# P4HB, Protein disulfide-isomerase in Oryctolagus cuniculus

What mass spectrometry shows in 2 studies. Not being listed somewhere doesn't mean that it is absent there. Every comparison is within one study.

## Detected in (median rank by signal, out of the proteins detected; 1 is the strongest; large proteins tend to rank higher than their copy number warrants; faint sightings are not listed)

• heart left ventricle | no. 120 of 4300 (1 study)
• liver | no. 460 of 1100 (1 study)
• liver (Oryctolagus cuniculus with Rabbit haemorrhagic disease virus) | no. 590 of 1200 (1 study)